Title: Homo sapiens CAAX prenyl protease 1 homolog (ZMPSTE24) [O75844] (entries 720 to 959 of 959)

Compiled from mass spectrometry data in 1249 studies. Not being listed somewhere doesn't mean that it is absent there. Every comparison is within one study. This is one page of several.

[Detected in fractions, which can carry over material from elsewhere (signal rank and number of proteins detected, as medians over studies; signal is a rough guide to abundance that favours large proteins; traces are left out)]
• HEK293T cells, REEP5-positive ER membrane vesicles	rank 43 of 3700 (1 study)
• THP-1 macrophages, lipid droplets	rank 40 of 1600 (1 study)
• DOK cells, migrasomes	rank 51 of 2300 (1 study)
• lung adenocarcinoma cell lines, membranes	rank 76 of 2200 (1 study)
• SHEP21N cells, membranes	rank 180 of 3200 (1 study)
• Ewing sarcoma xenograft tumors, plasma membrane (Homo sapiens with Mus musculus)	rank 140 of 1800 (1 study)
• HEK293T cells, SEC61b-positive ER membrane vesicles	rank 140 of 1700 (1 study)
• SK-BR-3 cells, membranes	rank 160 of 2500 (1 study)
• HEK293T cells, microsomes	rank 300 of 6400 (1 study)
• metastatic melanoma tissue, extracellular vesicles	rank 290 of 6000 (1 study)
• NB-EBC1 cells, plasma membrane	rank 270 of 5000 (1 study)
• ARPE-19 cells, late endosomes	rank 200 of 2400 (1 study)
• PNT2 cells, membranes	rank 230 of 3000 (1 study)
• HEK293F cells, microsomes	rank 260 of 3500 (1 study)
• glioblastoma cells, mitochondria-associated membranes	rank 390 of 7500 (1 study)
• SH-SY5Y cells, plasma membrane	rank 310 of 4600 (1 study)
• A549 cells, late endosomes (Homo sapiens with Influenza A virus)	rank 410 of 7200 (1 study)
• retinal pigment epithelium, mitochondria-enriched fraction	rank 350 of 4100 (1 study)
• NBL-S cells, plasma membrane	rank 390 of 4800 (1 study)
• SK-N-AS cells, plasma membrane	rank 380 of 4400 (1 study)
• U2OS cells, mitochondrial membranes	rank 370 of 3600 (1 study)
• K562 cells, mitochondria insoluble fraction	rank 320 of 2700 (1 study)
• N/TERT keratinocytes, cell surface	rank 340 of 2800 (1 study)
• P493-6 cells, membranes	rank 350 of 2700 (1 study)
• fibroblasts, organelles	rank 580 of 6700 (1 study)
• PC-3 cells, membranes	rank 490 of 4600 (1 study)
• fibroblasts, organelles (Homo sapiens with Murine respirovirus)	rank 620 of 6700 (1 study)
• induced pluripotent stem cells, mitochondria-enriched membranes	rank 450 of 3300 (1 study)
• NLF cells, plasma membrane	rank 520 of 4300 (1 study)
• Caco-2 cells, membranes	rank 410 of 2600 (1 study)
• lung, extracellular vesicles	rank 350 of 1800 (1 study)
• HEK293T cells, mitochondria	rank 440 of 2800 (2 studies, 250 to 640)
• MDA-MB-231 cells, membranes	rank 570 of 4300 (1 study)
• A549 cells, early endosomes (Homo sapiens with Influenza A virus)	rank 750 of 7400 (1 study)
• IMR-5 cells, plasma membrane	rank 580 of 4500 (1 study)
• rhabdomyosarcoma cells, membranes	rank 590 of 4500 (1 study)
• U2OS cells, mitochondria-enriched membranes	rank 560 of 3900 (1 study)
• pancreatic cancer cell lines, nucleus	rank 480 of 2800 (1 study)
• HCT116 cells, membranes	rank 510 of 3100 (2 studies, 420 to 600)
• SK-N-BE(2)-C cells, plasma membrane	rank 660 of 4900 (1 study)
• MM.1S cells, cell surface	rank 510 of 2900 (1 study)
• neuroblastoma xenograft, plasma membrane	rank 620 of 4300 (1 study)
• IMR-90 cells, soluble fraction	rank 800 of 7100 (1 study)
• pancreatic cancer cell lines, cell surface	rank 580 of 3600 (1 study)
• AMO-1 cells, cell surface	rank 570 of 3300 (3 studies, 470 to 940)
• fibroblasts, nucleus	rank 810 of 6600 (1 study)
• NCCIT cells, membranes	rank 580 of 3400 (1 study)
• fibroblasts, nucleus (Homo sapiens with Murine respirovirus)	rank 820 of 6600 (1 study)
• SH-SY5Y cells, extracellular neuromelanin-like granules	rank 450 of 1900 (1 study)
• umbilical vein endothelial cells, mitochondria	rank 560 of 2900 (1 study)
• Kelly cells, plasma membrane	rank 600 of 3400 (1 study)
• adipocytes, mitochondria	rank 480 of 2000 (1 study)
• NGP cells, plasma membrane	rank 790 of 5500 (1 study)
• HEK293 cells, mitochondria	rank 630 of 3400 (5 studies, 290 to 1500)
• skin, amyloid fibril extract	rank 480 of 1900 (1 study)
• myoblasts, membranes	rank 610 of 3000 (1 study)
• fibroblasts, mitochondria-enriched membranes	rank 620 of 3100 (1 study)
• K562 cells, mitochondria soluble fraction	rank 530 of 2200 (1 study)
• HCT116 cells, mitochondria	rank 610 of 2700 (1 study)
• HEK293 cells, nucleoplasm	rank 760 of 4000 (1 study)
• pancreatic stellate cells, cell surface	rank 500 of 1800 (1 study)
• pancreatic cancer cell lines, culture medium	rank 510 of 1800 (1 study)
• RPMI 8226 cells, cell surface	rank 670 of 2900 (2 studies, 410 to 930)
• HEK293 cells, exported nanoparticle-condensate complexes	rank 630 of 2500 (1 study)
• 16HBE14o- cells, microvesicles	rank 780 of 3800 (1 study)
• MRC-5 cells, membranes	rank 670 of 2800 (1 study)
• glomerulus, cellular fraction	rank 620 of 2300 (1 study)
• ARPE-19 cells, early endosomes	rank 670 of 2600 (1 study)
• umbilical vein endothelial cells, mitochondria (Homo sapiens with Acinetobacter baumannii)	rank 690 of 2600 (1 study)
• fibroblasts, mitochondria	rank 680 of 2300 (1 study)
• brain white matter, myelin	rank 950 of 4600 (1 study)
• HEK293T cells, lysosomes	rank 740 of 2700 (1 study)
• L363 cells, cell surface	rank 790 of 3000 (1 study)
• BEAS-2B cells, cytoplasm	rank 900 of 3800 (1 study)
• K562 cells, lysosomes	rank 900 of 3700 (1 study)
• virions (Human betaherpesvirus 5 with Homo sapiens)	rank 790 of 2800 (1 study)
• foreskin fibroblasts, cytoplasm	rank 1200 of 5900 (1 study)
• LAPC-4 cells, extracellular vesicles	rank 1200 of 5600 (1 study)
• plasma cells, cell surface	rank 920 of 3500 (1 study)
• RPE1 cells, chromatin	rank 1100 of 4600 (1 study)
• HBEC34-KT cells, culture medium	rank 1100 of 5000 (1 study)
• HCT116 cells, nucleus	rank 1000 of 4100 (2 studies, 980 to 1100)
• HEK293T cells, extracellular vesicles	rank 1100 of 4200 (1 study)
• liver, microsomes	rank 1000 of 3800 (1 study)
• spinal cord, synaptoneurosomes	rank 1300 of 5500 (1 study)
• HEK293 cells, soluble fraction	rank 1200 of 4300 (1 study)
• kidney organoids, cellular fraction	rank 1200 of 4100 (1 study)
• K562 cells, NP-40-soluble fraction	rank 1400 of 5400 (1 study)
• IMR-90 cells, insoluble fraction	rank 1600 of 7300 (1 study)
• Huh7 cells, cytoplasm	rank 1400 of 5700 (1 study)
• engineered vascular tissue, soluble extract	rank 1700 of 8100 (1 study)
• cerebral cortex, microvessels	rank 1600 of 6100 (1 study)
• engineered vascular tissue, ECM-enriched extract (guanidine)	rank 1800 of 7800 (1 study)

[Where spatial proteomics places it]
• endoplasmic reticulum	Flp-In 293 cells, MRC-5 cells, fibroblasts, U2OS cells, liver, HEK293 cells, SGBS adipocytes, THP-1 cells, iNeurons, CFBE41o- cells, A549 cells

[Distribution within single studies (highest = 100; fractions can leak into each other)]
• SK-BR-3 cells 100, HCC1954 cells 86, HCC1187 cells 84, HCC70 cells 75, down to HCC1569 cells 48
• THP-1 cells 100, HL-60 cells 43, SET-2 cells 32, UT-7 cells 22, down to RS4;11 cells 10
• COR-L24 cells 100, TT cells 74, SU.86.86 cells 50, KYSE-270 cells 31
• fractions of trophectoderm stem cells: nanovesicles 100, whole 33, extracellular vesicles 18
• SK-N-AS cells 100, CAL-33 cells 97, HEK293T cells 68, Jurkat cells 22
• HuH-1 cells 100, PLC/PRF/5 cells 85, HepG2 cells 64, Huh7 cells 64, down to HLE cells 30
• BLM cells 100, MCF7 cells 92, A431 cells 84, LPS141 cells 83, down to NCI-H2030 cells 37
• SW1990 cells 100, HPAC cells 67, MIA PaCa-2 cells 52, PANC-1 cells 50, down to Panc 10.05 cells 15
• HuH-1 cells 100, PLC/PRF/5 cells 85, PH5CM-LTb1 cells 65, HepG2 cells 64, down to HLE cells 30
• GIN28 cells 100, GIN8 cells 57, astrocytes 57, GIN31 cells 45
• CaOV3 cells 100, OVSAHO cells 63, KURAMOCHI cells 50, NIH:OVCAR-3 cells 40, down to ES-2 cells 26
• fractions of HEK293T cells: REEP5-positive ER membrane vesicles 100, microsomes 10, whole 3
• fractions of HEK293T cells: SEC61b-positive ER membrane vesicles 100, microsomes 14, whole 6
• fractions of MDA-MB-231 cells: large extracellular vesicles 100, motile vesicles 98, blebbisomes 65, small extracellular vesicles 5

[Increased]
• osteogenic induction for 14 days vs growth medium (day 0), mock control cells — human ASC/TERT1 adipose-derived mesenchymal stem cells carrying an empty vector — 4.4× (n=3)
• adipogenic differentiation (14 days) vs undifferentiated — human bone marrow-derived mesenchymal stromal cells expanded in culture — 1.9× (n=5)
• triple-negative breast tumor vs matched adjacent non-tumor tissue — surgically resected breast tissue from patients with triple-negative breast cancer — 1.6× (n=9)
• Torin plus ATR inhibitor vs Torin alone — cultured human cells (FamC set) — 1.4× (n=4)
• Torin plus ATR inhibitor vs Torin alone — cultured human cells (FamB set) — 1.4× (n=4)
• MG132 vs DMSO in cysteine-free medium — human HEK293T cells — 3.1× (n=4)
• Torin2 (24 h) vs DMSO — human HMC3 microglial cells — 1.5× (n=3)
• replicative senescent vs proliferative, both ATP-supplemented — NP-40-insoluble fraction of human IMR90 lung fibroblasts — 1.6× (n=4)
• Inflachromene (5 days) vs untreated — proliferative early-passage human IMR90 lung fibroblasts — 1.5× (n=3)
• ATG12 knockout vs wild type — human H9 embryonic stem cell-derived induced neurons at day 20 of differentiation — 1.3× (n=4)
• day 17 of differentiation vs day 0 — human induced pluripotent stem cells differentiated into keratinocytes in culture — 1.6× (n=5)
• day 7 of neuronal differentiation vs undifferentiated iPSCs — human KOLF2.1J iPSCs differentiated into neurons in culture — 1.8× (n=5)
• day 5 vs day 0 of doxycycline-induced NGN3 differentiation — human NGN3-inducible iPSC-derived neurons (NGN3m line) differentiated in culture — 1.5× (n=3)
• day 4 of differentiation vs day 0 iPSCs — human Ff-I01 iPSCs differentiated into hepatocyte-like cells in 2D culture — 3.1× (n=2)
• day 7 of differentiation vs day 0 iPSCs — human Ff-I01 iPSCs differentiated into hepatocyte-like cells in 2D culture — 3.8× (n=3)
• day 9 of differentiation vs day 0 iPSCs — human Ff-I01 iPSCs differentiated into hepatocyte-like cells in 2D culture — 3.7× (n=3)
• day 11 of differentiation vs day 0 iPSCs — human Ff-I01 iPSCs differentiated into hepatocyte-like cells in 2D culture — 4× (n=3); this study has 3 more such comparisons
• lymphocyte-rich hepatocellular carcinoma vs adjacent normal tissue — formalin-fixed paraffin-embedded liver tissue from patients with hepatocellular carcinoma — 1.7× (n=13)
• hepatocellular carcinoma tumor vs adjacent non-tumorous liver — immune cell-depleted cell pellets (tumor, hepatocyte and stromal cells) from liver tissue of patients with hepatocellular carcinoma — 1.9× (n=29)
• compound T (48 h) vs DMSO — human LNCaP cells — 1.8× (n=3)
• cisplatin-resistant vs cisplatin-sensitive — human MDA-MB-231 triple-negative breast cancer cells — 1.5× (n=3)
• day 59 duct-like organoids vs day 13 pancreatic progenitors — pancreatic cells differentiated in vitro from human embryonic stem cell line HUES8 — 1.5× (n=3)
• 5 uM brequinar (7 days) vs DMSO — human PaTu-8902 pancreatic cancer cells — 1.5× (n=3)
• compound T (48 h) vs DMSO — human PC3 cells — 1.5× (n=3)
• cisplatin-induced drug-resistant cells vs parental — single human PC3 prostate cancer cells — 2.3× (n=72)
• signet ring carcinoma cells vs non-cancerous epithelial cells — laser-microdissected cells from formalin-fixed prostate tissue of a patient with signet ring cell carcinoma — 4.1× (n=3)
• retinoic acid in 10% FBS for 6 days vs undifferentiated — human SH-SY5Y neuroblastoma cells — 2.2× (n=3)
• FB23-2 (8 µM, 24 h) vs DMSO — patient-derived SU-DIPGXIII diffuse midline glioma cells — 2.2× (n=3)
• TNF plus cycloheximide (4 h) vs before treatment — culture supernatant of human THP-1 cells — 7.2× (n=4)
• TNF plus cycloheximide (24 h) vs before treatment — culture supernatant of human THP-1 cells — 3.1× (n=4)
• PMA-differentiated M0 macrophages vs undifferentiated THP-1 monocytes — PMA-differentiated human THP-1 macrophages vs human THP-1 cells — 2× (n=3)
• DON plus prostratin vs untreated — human U1 promonocytic cells latently infected with HIV-1 — 1.3× (n=3)
• DON vs untreated — human U937 promonocytic cells — 1.5× (n=3)
• DON plus prostratin vs untreated — human U937 promonocytic cells — 1.5× (n=3)

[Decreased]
• 22Rv1 prostate cancer cells vs benign RWPE-1 cells, both in MEM — human 22Rv1 prostate cancer cells vs human RWPE-1 benign prostate epithelial cells — 1.7× (n=3)
• dBET6-resistant vs parental — human A1847 ovarian cancer cells — 1.6× (n=4)
• SARS-CoV-2 infection vs mock — primary human brain astrocytes cultured from healthy cortical tissue — 1.3× (n=3)
• HIV-1 and SARS-CoV-2 co-infection vs mock — primary human brain astrocytes cultured from healthy cortical tissue — 1.6× (n=3)
• day 43 vs day 0 of differentiation — human cerebral organoids derived from stem cells — 1.7× (n=4)
• day 70 vs day 0 of differentiation — human cerebral organoids derived from stem cells — 1.7× (n=4)
• day 120 vs day 0 of differentiation — human cerebral organoids derived from stem cells — 1.8× (n=4)
• cortical organoids (IDMA medium) vs undifferentiated iPSCs — 10-week cortical organoids differentiated from human induced pluripotent stem cells vs human induced pluripotent stem cells (UCLiOO017-A-1 line) — 1.8× (n=3)
• Torin vs DMSO — cultured human cells (FamC set) — 1.6× (n=4)
• Torin vs DMSO — cultured human cells (FamB set) — 1.4× (n=4)
• 25 µM mitragynine (24 h) vs DMSO vehicle — human HT-29 colorectal adenocarcinoma cells — 2.2× (n=5)
• 50 µM mitragynine (24 h) vs DMSO vehicle — human HT-29 colorectal adenocarcinoma cells — 2× (n=5)
• Ngn2-induced neurons (18 days) vs hiPSCs — human hiPSC-derived Ngn2-induced neurons vs human hiPSCs — 1.6× (n=2)
• day 4 vs day 0 of neuronal differentiation — H9 human embryonic stem cells differentiating into induced neurons by NGN2 induction — 1.4× (n=2)
• day 6 vs day 0 of neuronal differentiation — H9 human embryonic stem cells differentiating into induced neurons by NGN2 induction — 1.5× (n=2)
• day 8 vs day 0 of neuronal differentiation — H9 human embryonic stem cells differentiating into induced neurons by NGN2 induction — 1.5× (n=2)
• day 10 vs day 0 of neuronal differentiation — H9 human embryonic stem cells differentiating into induced neurons by NGN2 induction — 1.5× (n=2)
• day 12 vs day 0 of neuronal differentiation — H9 human embryonic stem cells differentiating into induced neurons by NGN2 induction — 1.4× (n=2)
• day 15 vs day 9 of differentiation — human iPSC-derived NGN2-induced glial-free excitatory neurons (igNeurons) differentiated from iPSCs — 1.5× (n=3)
• day 40 neurons vs undifferentiated iPSCs — human iPSC-derived NGN2-induced glial-free excitatory neurons (igNeurons) differentiated from iPSCs — 1.5× (n=3)
• aneurysm tissue without thrombus vs control aorta — infrarenal abdominal aorta tissue from human adults — 3.4× (n=5)
• day 60 vs day 5 of maturation, wild type — human iPSC-derived cardiomyocytes — 2.5× (n=3)
• LNCaP prostate cancer cells vs benign RWPE-1 cells, both in MEM — human LNCaP prostate cancer cells vs human RWPE-1 benign prostate epithelial cells — 1.6× (n=3)
• miR-200c knockout vs wild type, both treated with 5 µM doxorubicin for 6 h — human MCF7 breast cancer cells — 1.6× (n=3)
• doxycycline-induced EWSR1-FLI1 knockdown vs untreated — human MHH-ES-1 Ewing sarcoma cells with doxycycline-inducible EWSR1-FLI1 shRNA — 1.5× (n=3)
• acinar cell carcinoma vs normal — formalin-fixed paraffin-embedded pancreas tissue from people — 1.8× (n=9)
• pancreatoblastoma vs normal — formalin-fixed paraffin-embedded pancreas tissue from people — 2.1× (n=9)
• periprosthetic joint infection vs non-infectious arthroplasty failure — sonicate fluid from arthroplasty components removed at revision surgery from people — 1.8× (n=24)
• reconditioning with whole blood vs decellularized — tissue-engineered human veins — 1.3× (n=15)

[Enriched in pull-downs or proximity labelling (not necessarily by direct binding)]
• calnexin-HA pull-down vs untagged-cell pull-down, mock-infected — anti-HA pull-downs of ER-enriched post-mitochondrial fractions from human A549 cells — 16× (n=6)
• VU439 probe vs vehicle (DMSO) — streptavidin-enriched cross-linked proteins from doxycycline-inducible human CFBE41o- bronchial epithelial cells expressing F508del CFTR — 2.8× (n=4)
• NDUFA9 pull-down vs mitochondrial-targeted control, empty vector, DMSO — streptavidin pull-downs of mitochondrial fractions from human cultured cells expressing TurboID (BF) fusions — 2.5× (n=3)
• TXNDC15-GFP pull-down vs control IP — GFP pull-downs from human cultured epithelial cells — 490× (n=2)
• x-alk-IAA probe with UV vs DMSO vehicle — neutravidin pull-downs of clicked probe-labeled proteins from human epithelial cancer cells — 12× (n=4)
• x-alk-IAA probe with UV vs without UV — neutravidin pull-downs of clicked probe-labeled proteins from human epithelial cancer cells — 12× (n=4)
• x-alk-TA probe with UV vs without UV — neutravidin pull-downs of clicked probe-labeled proteins from human epithelial cancer cells — 19× (n=4)
• RPAP3 BioID vs EGFP BioID, with FBS — streptavidin pull-downs of BioID-labelled proteins from human Flp-In T-REx 293 cells — 2.4× (n=3)
• UXT BioID vs EGFP BioID, with FBS — streptavidin pull-downs of BioID-labelled proteins from human Flp-In T-REx 293 cells — 2.2× (n=3)
• V5-MOSPD2 pull-down vs untagged control pull-down — anti-V5 nanobody pull-downs from Toxoplasma gondii ME49-infected human foreskin fibroblasts — quantified only in V5-MOSPD2 bait (n=2)
• anti-Protrudin immunoprecipitation vs no-antibody control — immunoprecipitates from DSP-crosslinked human HCT116 cells — 2.3× (n=3)
• GFP-FIP200 pull-down vs GFP alone, complete medium — GFP-Trap pull-downs from doxycycline-induced human Flp-In T-REx 293 cells — 6.9× (n=3)
• GFP-FIP200 pull-down vs GFP alone, EBSS starvation for 2 h — GFP-Trap pull-downs from doxycycline-induced human Flp-In T-REx 293 cells — 3.8× (n=3)
• 10 µM P2:9 probe vs DMSO without probe — streptavidin pull-downs of probe-labeled proteins from HEK293 cell lysate — 3.7× (n=4, technical repeats)
• APEX2-ULK1 vs APEX2 alone, both with FIP200 siRNA — APEX2 proximity-labelling streptavidin pull-downs from human HEK293 Flp-In T-REx cells — 2.7× (n=3)
• GFP-NRBP1 pull-down vs wild-type cells (no GFP), untreated — anti-GFP pull-downs from human HEK293 cells — 2.3× (n=5, technical repeats)
• Strep-tagged ubiquitin pull-down vs empty beads — Strep-Tactin pull-downs from human HEK293T whole cell extract — quantified only in Ub wild type (n=3)
• ARL6IP1-FAM134B heterodimer (V1-ARL6IP1/V2-FAM134B) pull-down vs Venus control — GFP-Trap pull-downs from human HEK293T cells transiently expressing split-Venus constructs — 5.1× (n=3)
• SFB-FAM134B pull-down vs SFB-empty pull-down, both with non-targeting siRNA — pull-downs of SFB-tagged proteins from human HEK293T cells — 4× (n=3)
• GPER1-APEX2 proximity labelling vs APEX2-NES control — streptavidin pull-downs of biotinylated proteins from human HEK293T cells transiently expressing APEX2 fusion proteins — 2.5× (n=3)
• GPER1-APEX2 with estradiol vs APEX2-NES control — streptavidin pull-downs of biotinylated proteins from human HEK293T cells transiently expressing APEX2 fusion proteins — 2.8× (n=3)
• PLD3-FLAG pull-down vs untagged PLD3 control — anti-FLAG pull-downs from human HEK293T cells co-expressing PLD3 and FICD — 24× (n=3)
• ER-tag anti-HA IP vs control-tag IP — human HEK293T cells expressing EMC3-mScarlet epitope-tag constructs — 55× (n=3)
• TurboID-TMEM120A vs TurboID-NES — streptavidin pull-downs from ER membrane fractions of human HEK293T cells treated with oleic acid — 5.6× (n=3)
• 0.5 µM vioprolide A photoprobe pull-down vs DMSO — vioprolide A photoprobe pull-downs from human Jurkat cells — 2.1× (n=3)
• 1 µM vioprolide A photoprobe pull-down vs DMSO — vioprolide A photoprobe pull-downs from human Jurkat cells — 2.9× (n=3)
• 2 µM vioprolide A photoprobe pull-down vs DMSO — vioprolide A photoprobe pull-downs from human Jurkat cells — 3.1× (n=3)
• probe 5b (2 µM, 1 h) vs DMSO — probe-labelled proteins enriched by NeutrAvidin pull-down from human Jurkat cells — 2× (n=3)
• ZDHHC15(Y184G) vs wild-type ZDHHC15, both labelled with 20-cPr probe — probe-labelled, click-enriched proteins from human PANC-1 cells overexpressing ZDHHC15 — quantified only in Y184G mutant (n=4)
• ZDHHC20(Y181G) vs wild-type ZDHHC20, both labelled with 18-Bz probe — probe-labelled, click-enriched proteins from human PANC-1 cells overexpressing ZDHHC20 — quantified only in Y181G mutant (n=4)
• high-surface GFP-PODXL pull-down vs GFP alone — GFP-Trap pull-downs from human PC3 prostate cancer cells sorted by surface PODXL — 2.6× (n=3)
• probe 1 vs Navtemadlin alone without probe — streptavidin-enriched proteins from human SJSA-1 cells photo-crosslinked with clickable probes — quantified only in Probe 1 (n=4)
• probe 2 vs Navtemadlin alone without probe — streptavidin-enriched proteins from human SJSA-1 cells photo-crosslinked with clickable probes — quantified only in Probe 2 (n=4)
• OB-b3 probe (1 µM) vs null probe (20 µM) — biotin-azide Neutravidin pull-downs of photo-crosslinked probe-labelled proteins from human SJSA-1 cells — 7.1× (n=4)
• OP-1 probe (10 µM) vs null probe (20 µM) — biotin-azide Neutravidin pull-downs of photo-crosslinked probe-labelled proteins from human SJSA-1 cells — 4.5× (n=4)
• PP-2 probe (5 µM) vs null probe (20 µM) — biotin-azide Neutravidin pull-downs of photo-crosslinked probe-labelled proteins from human SJSA-1 cells — 6.6× (n=4)
• OB-b3 probe vs parent compound OB-b alone — streptavidin-type (NeutrAvidin) enrichment of probe-labelled proteins from human SJSA-1 cells — quantified only in probe (n=4)
• probe PP-2 vs parent compound without probe — biotin-neutravidin enrichments of photo-crosslinked, clicked proteins from human SJSA-1 osteosarcoma cells — quantified only in probe (n=4)
• NS2A BioID vs negative control — BioID proximity-labelled proteins from human T-REx HEK293 cells — 24× (n=3)
• NS2B BioID vs negative control — BioID proximity-labelled proteins from human T-REx HEK293 cells — 7.7× (n=4)
• NS4A BioID vs negative control — BioID proximity-labelled proteins from human T-REx HEK293 cells — 69× (n=4)
• NS4B BioID vs negative control — BioID proximity-labelled proteins from human T-REx HEK293 cells — 13× (n=4)
• biotin-labelled surface pull-down vs no-biotin control — surface-biotinylated proteins from human U-87 MG glioblastoma cells — quantified only in U87 biotin (n=3)

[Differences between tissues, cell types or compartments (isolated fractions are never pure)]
• late vs early endosomes, infected without amphotericin B — Homo sapiens A549 cells — 2.5× higher (n=3)
• adipocyte-fraction EVs vs stromal vascular fraction EVs — Homo sapiens extracellular vesicles — 2.4× higher (n=11)
• density fraction 7 (mitochondria-enriched EVs) vs fraction 4 (endo-lysosomal-enriched EVs) — extracellular vesicles isolated by density gradient from postmortem brain tissue of individuals with Alzheimer's disease — 1.7× higher (n=8)
• membrane/organelle fraction vs cytosol, resting cells — Homo sapiens CD4+ T cells — 4.3× higher (n=3)
• isolated cerebral vessels vs bulk cortical tissue — cortical brain tissue of healthy adult humans — 20× higher (n=4)
• nucleus vs cytoplasm in mock-infected cells — Homo sapiens cultured cells — 6.3× lower (n=4)
• nuclear vs cytoplasmic fraction, mock-infected — Homo sapiens foreskin fibroblasts — 1.5× lower (n=3)
• plasma membrane vs crude membrane in HBMEC/ciB cells — Homo sapiens HBMEC/ciB cells — 1.5× lower (n=3)
• nuclear fraction vs cytoplasmic fraction — Homo sapiens HEK293F cells — 2.1× lower (n=4)
• microsomes vs cell lysate — human HEK293T cells expressing cleavable epitope-tagged REEP5 — 3.2× higher (n=3)
• microsomes vs cell lysate — human HEK293T cells expressing cleavable epitope-tagged SEC61b — 2.1× higher (n=3)
• KURAMOCHI vs CAOV3 cells — Homo sapiens — 2× lower (n=6)
• liver sinusoidal endothelial cells vs hepatocytes — Homo sapiens — 1.9× lower (n=3)
• MoVes vs small EVs — extracellular vesicles from human MDA-MB-231 breast cancer cells — 19× higher (n=3)
• nucleus vs cytosol — human neural stem cells — 1.5× higher (n=4)
• RKO cells vs iPSCs — Homo sapiens — 1.7× higher (n=3)
• SCC-25 cells vs HSC-6 cells — Homo sapiens — 1.6× higher (n=3)
• extruded nanovesicles vs whole cell lysate — Homo sapiens trophectoderm stem cells — 2.3× higher (n=5)
• extracellular vesicles vs whole cell lysate — Homo sapiens trophectoderm stem cells — 1.7× lower (n=6)
• visceral vs subcutaneous adipose tissue — Homo sapiens — 1.5× lower (n=32)

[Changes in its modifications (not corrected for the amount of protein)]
• K233 ubiquitination (GlyGly-Lys) (O75844): SARS-CoV-2 infection (24 h) vs mock — human A549-ACE2 cells — 2× higher (n=4)
• S298 phosphorylation (O75844): copanlisib (24 h) vs vehicle control (24 h) — human pancreatic ductal adenocarcinoma cells — 1.8× lower (n=3)
• S298 phosphorylation (O75844): copanlisib plus subasumstat (24 h) vs vehicle control (24 h) — human pancreatic ductal adenocarcinoma cells — 1.7× lower (n=3)
• S310 phosphorylation (O75844): vvDD-IL2 vaccinia virus infection vs mock — human PANC-1 pancreatic carcinoma cells — 2.5× higher (n=4)
• S310 phosphorylation (O75844): kinase-dead DYRK1A(K188R)-SFB vs wild-type DYRK1A-SFB overexpression — human RPE-1 retinal pigment epithelial cells — 2× lower (n=4)
• S310 phosphorylation (O75844): lipid-tethered Siglec-9 glycopolypeptide vs vehicle, both with LPS for 5 min — CMAS knockout THP-1 macrophages stimulated with LPS — 3.2× higher (n=3)